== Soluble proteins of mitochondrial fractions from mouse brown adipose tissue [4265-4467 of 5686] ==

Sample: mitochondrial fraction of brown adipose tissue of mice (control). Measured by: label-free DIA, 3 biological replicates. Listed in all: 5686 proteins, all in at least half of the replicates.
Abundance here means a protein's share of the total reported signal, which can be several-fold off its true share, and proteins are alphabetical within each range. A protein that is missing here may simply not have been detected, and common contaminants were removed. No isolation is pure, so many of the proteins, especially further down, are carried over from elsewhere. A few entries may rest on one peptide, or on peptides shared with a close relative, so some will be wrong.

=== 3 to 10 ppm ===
2510002D24Rik [Q3U595]: annotated in: synapse and synaptic cleft; Abcb1b/Abcb1a [P06795]: annotated in: cell membrane and apical cell membrane; Acot4 [Q8BWN8]: annotated in: peroxisome; Acox2 [Q9QXD1]: annotated in: peroxisome; Actn3 [O88990]; Agfg2 [Q80WC7]; Alg10b [Q3UGP8]: annotated in: endoplasmic reticulum; Als2 [Q920R0]; Ampd2 [Q9DBT5]; Ankh [Q9JHZ2]: annotated in: cell membrane; Antkmt [Q501J2]: annotated in: mitochondrion; Aox1 [G3X8P9]; Arfgap3 [Q9D8S3]: annotated in: cytoplasm and Golgi; Atf6 [F6VAN0]: annotated in: endoplasmic reticulum and Golgi; Atg4b [A0A0R4J065]; Atp13a2 [Q9CTG6]: annotated in: lysosome and late endosome membrane; Atp23 [G3UW46]; Atp9b [A0A286YCV0]; Bad [Q61337]: annotated in: mitochondrion and cytoplasm; Bcap29 [Q61334]: annotated in: endoplasmic reticulum; Bltp2 [Q5SYL3]: annotated in: cell membrane and endoplasmic reticulum; Borcs7 [Q9CRC6]: annotated in: lysosome; C2cd5 [Q7TPS5]: annotated in: cytoplasmic vesicle membrane and cytoplasm; C5ar1 [P30993]: annotated in: cell membrane and cytoplasmic vesicle.
Cables1 [Q9ESJ1]: annotated in: nucleus and cytoplasm; Camk2a [P11798]: annotated in: cytoplasm and synapse; Cars1 [Q9ER72]: annotated in: cytoplasm; Caskin2 [Q8VHK1]: annotated in: cytoplasm; Casp7 [P97864]: annotated in: cytoplasm and cytosol; Casp8 [O89110]: annotated in: cytoplasm and nucleus; Cbr3 [Q8K354]: annotated in: cytoplasm; Cdc42ep2 [Q8JZX9]: annotated in: endomembrane system and cytoplasm; Chst14 [Q80V53]: annotated in: Golgi; Clip2 [Q9Z0H8]: annotated in: cytoplasm and cytoskeleton; Cnot10 [Q8BH15]: annotated in: cytoplasm and nucleus; Col6a2 [Q02788]: annotated in: secreted and extracellular space; Cpox [P36552]: annotated in: mitochondrion; Crk [Q64010]: annotated in: cytoplasm and cell membrane; Csrp3 [P50462]: annotated in: nucleus and cytoplasm; Ctps1 [P70698]: annotated in: cytoplasm and cytosol; Cux1 [H3BKT0]; Dcps [Q9DAR7]: annotated in: cytoplasm and nucleus; Dhrs7c [Q8CHS7]: annotated in: sarcoplasmic reticulum membrane; Dhx15 [O35286]: annotated in: nucleus and nucleolus; Dip2b [Q3UH60]: annotated in: cell projection and dendrite; Dnajc10 [Q9DC23]: annotated in: endoplasmic reticulum; Dnajc16 [Q80TN4]: annotated in: endoplasmic reticulum; Dnajc5 [P60904]: annotated in: cytoplasm and cytosol.
Dnlz [Q9D113]: annotated in: mitochondrion; Dok2 [O70469]; Dpp4 [P28843]: annotated in: secreted and cell membrane; Ear2 [P97425]: annotated in: cytoplasmic granule; Ear6 [Q923L7]; Eea1 [Q8BL66]: annotated in: cytoplasm and early endosome membrane; Efcab14 [Q8BGQ6]; Eif1ax [Q8BMJ3]: annotated in: cytoplasm; Eif4a3 [Q91VC3]: annotated in: nucleus and cytoplasm; Epdr1 [Q99M71]: annotated in: lysosome and secreted; Ergic2 [Q9CR89]: annotated in: endoplasmic reticulum and Golgi; Evl [P70429]: annotated in: cytoplasm and cytoskeleton; Exosc4 [Q921I9]: annotated in: cytoplasm and nucleus; Fgfrl1 [Q91V87]: annotated in: cell membrane; Fibp [Q9JI19]: annotated in: nucleus and endomembrane system; Fubp3 [A2AJ72]; Galk1 [Q9R0N0]; Galk2 [Q68FH4]; Gas1 [Q01721]: annotated in: cell membrane; Gas7 [B1ATI9]; Gfpt1 [P47856]; Gfpt2 [Q9Z2Z9]; Gga1 [Q8R0H9]: annotated in: Golgi and endosome membrane; Gpc1 [Q9QZF2]: annotated in: cell membrane and endosome.
Gpc6 [Q9R087]: annotated in: cell membrane and secreted; Gphn [A0JNY3]; H2-DMb1 [Q31094]; Habp4 [Q9JKS5]: annotated in: nucleus and cytoplasm; Helz2 [E9QAM5]: annotated in: cytoplasm; Hnrnpul1 [Q8VDM6]: annotated in: nucleus; Hs2st1 [Q8R3H7]: annotated in: Golgi; Hspbp1 [Q99P31]; Igf2bp2 [Q5SF07]: annotated in: nucleus and cytoplasm; Ikbip [E9QMH7]; Inpp4a [D3YUD3]; Ipo13 [Q8K0C1]: annotated in: cytoplasm and nucleus; Isyna1 [Q9JHU9]: annotated in: cytoplasm; Kcnk3 [O35111]: annotated in: cell membrane; Kctd21 [Q3URF8]; Kdr [P35918]: annotated in: cell junction and endoplasmic reticulum; Kpna4 [O35343]: annotated in: cytoplasm and nucleus; Kyat1 [Q8BTY1]: annotated in: cytoplasm and cytosol; Larp4b [Q6A0A2]: annotated in: cytoplasm and cytosol; Lcn2 [P11672]: annotated in: secreted and cytoplasmic granule lumen; Lmbrd2 [Q8C561]: annotated in: cell membrane; Lrrc8d [Q8BGR2]: annotated in: cell membrane and endoplasmic reticulum; Luc7l3 [Q5SUF2]: annotated in: nucleus; Luzp1 [Q8R4U7]: annotated in: cytoplasm and cytoskeleton.
Lvrn [E9QJR0]; Lyz1 [P17897]: annotated in: secreted; Map2k1 [P31938]: annotated in: cytoplasm and cytoskeleton; Mapk1 [P63085]: annotated in: cytoplasm and cytoskeleton; Mapkap1 [Q8BKH7]: annotated in: cell membrane and endoplasmic reticulum; Mapkapk3 [Q3UMW7]: annotated in: nucleus and cytoplasm; Mapre2 [Q8R001]: annotated in: cytoplasm and cytoskeleton; Mapre3 [D3Z6G3]; Mat2b [Q99LB6]; Mcf2l [Q64096]: annotated in: cytoplasm and cell membrane; Mfap4 [Q9D1H9]: annotated in: secreted and extracellular space; Mgme1 [Q9CXC3]: annotated in: mitochondrion; Mgrn1 [Q9D074]: annotated in: early endosome and cytoplasm; Mkrn2 [Q9ERV1]: annotated in: cytoplasm and nucleus; Mon2 [Q80TL7]: annotated in: early endosome membrane; Mroh1 [E0CZ22]: annotated in: lysosome; Mtmr3 [Q8K296]: annotated in: cytoplasm and cytosol; Mtss1 [Q8R1S4]: annotated in: cytoplasm and cytoskeleton; Myo1b [P46735]; Nagpa [Q8BJ48]: annotated in: Golgi; Ncdn [Q9Z0E0]: annotated in: cytoplasm and cytosol; Nemf [Q8CCP0]: annotated in: cytoplasm and cytosol; Nhsl2 [B1AXH1]; Npr2 [Q6VVW5]: annotated in: cell membrane.
Nudc [O35685]: annotated in: cytoplasm and cytoskeleton; Ormdl1/Ormdl2 [Q921I0]: annotated in: endoplasmic reticulum; Os9 [Q8K2C7]: annotated in: endoplasmic reticulum; Otud6b [Q8K2H2]; MLV-related proviral Env polyprotein (P10404): annotated in: virion membrane and cell membrane; Pcdhgc3 [Q91XX1]; Pi16 [Q9ET66]: annotated in: secreted; Pick1 [Q62083]: annotated in: cytoplasm and perinuclear region; Pid1 [Q3UBG2]: annotated in: cytoplasm; Pkd2 [O35245]: annotated in: cell projection and cilium membrane; Pla1a [Q8VI78]: annotated in: secreted; Plcg1 [Q62077]: annotated in: cell projection and lamellipodium; Pld1 [Q9Z280]: annotated in: cytoplasm and perinuclear region; Pmm1 [O35621]: annotated in: cytoplasm; Polb [Q8K409]: annotated in: nucleus and cytoplasm; Polr2b [Q8CFI7]: annotated in: nucleus; Ppp1r21 [Q3TDD9]: annotated in: early endosome; Ppp6r1 [Q7TSI3]: annotated in: cytoplasm; Procr [Q64695]: annotated in: membrane; Pter [Q60866]: annotated in: cytoplasm and cytosol; Purg [Q8R4E6]: annotated in: nucleus; Protein C3orf33 homolog (Q8BN57): annotated in: membrane; Uncharacterized protein C1orf198 homolog (Q8C3W1): annotated in: cytoplasm; Qtrt2 [B8ZXI1]: annotated in: cytoplasm and mitochondrion.
Rabggta [Q9JHK4]; Rbms1 [Q91W59]: annotated in: nucleus; Rcbtb2 [Q99LJ7]: annotated in: cytoplasmic vesicle and secretory vesicle; Rdh11 [Q9QYF1]: annotated in: endoplasmic reticulum; Rgs3 [Q9DC04]: annotated in: cytoplasm and cell membrane; Ric8a [Q3TIR3]: annotated in: cytoplasm and cell cortex; Rnf126 [Q91YL2]: annotated in: cytoplasm and nucleus; Rnf185 [Q91YT2]: annotated in: mitochondrion and endoplasmic reticulum; Rpa1 [Q8VEE4]: annotated in: nucleus and pml body; Rpl39 [P62892]: annotated in: cytoplasm; Rps6kb2 [Q9Z1M4]: annotated in: cytoplasm and nucleus; Rtn2 [O70622]: annotated in: endoplasmic reticulum and sarcoplasmic reticulum membrane; Scrn3 [Q3TMH2]; Sh3bp1 [P55194]: annotated in: cell projection and cell junction; Shpk [Q9D5J6]: annotated in: cytoplasm; Slc28a2 [O88627]: annotated in: membrane and apicolateral cell membrane; Smc1a [Q9CU62]: annotated in: nucleus and chromosome; Smcr8 [Q3UMB5]: annotated in: cytoplasm and nucleus; Smpd2 [O70572]: annotated in: cell membrane; Spryd4 [Q91WK1]; St3gal1 [P54751]: annotated in: Golgi and secreted; Stat3 [P42227]: annotated in: cytoplasm and nucleus; Sumf2 [Q8BPG6]: annotated in: endoplasmic reticulum; Swap70 [Q6A028]: annotated in: cytoplasm and cell membrane.
Tbck [Q8BM85]: annotated in: cytoplasm and cytoskeleton; Tcn2 [O88968]: annotated in: secreted; Tdrp [Q8C5P7]: annotated in: nucleus and cytoplasm; Tenm4 [Q3UHK6]: annotated in: cell membrane and cell projection; Tgfbr2 [Q62312]: annotated in: cell membrane and membrane raft; Thbd [P15306]: annotated in: membrane; Thyn1 [Q91YJ3]: annotated in: nucleus; Tmed8 [Q3UHI4]; Tmem119 [Q8R138]: annotated in: cell membrane and cytoplasm; Tmem131 [O70472]: annotated in: membrane; Tmod1 [P49813]: annotated in: cytoplasm and cytoskeleton; Tmod2 [Q9JKK7]: annotated in: cytoplasm and cytoskeleton; Tnnc2 [P20801]; Tom1l2 [Q5SRX1]; Tprkb [Q8QZZ7]: annotated in: cytoplasm and cytosol; Trappc1 [Q5NCF2]: annotated in: Golgi and endoplasmic reticulum; Trip12 [G5E870]: annotated in: nucleus and nucleoplasm; Tspan31 [Q9CQ88]: annotated in: membrane; Tspan4 [Q9DCK3]: annotated in: membrane; Ttc5 [Q99LG4]: annotated in: nucleus and cytoplasm; Usp24 [B1AY13]; Uxs1 [Q91XL3]: annotated in: Golgi; Vbp1 [P61759]: annotated in: cytoplasm and nucleus; Vcam1 [P29533]: annotated in: cell membrane and secreted.
Vwa1 [Q8R2Z5]: annotated in: secreted and extracellular space; Washc4 [Q3UMB9]: annotated in: early endosome; Wdr11 [Q8K1X1]: annotated in: cytoplasm and cytoskeleton; Wdr26 [Q8C6G8]: annotated in: cytoplasm and nucleus; Wdr41 [Q3UDP0]: annotated in: cytoplasm; Wdr5 [P61965]: annotated in: nucleus; Xpo4 [Q9ESJ0]: annotated in: cytoplasm and nucleus; Xrcc1 [Q60596]: annotated in: nucleus and chromosome; Zdhhc5 [Q8VDZ4]: annotated in: cell membrane; Zer1 [Q80ZJ6]; Zfyve21 [Q8VCM3]: annotated in: cell junction and focal adhesion.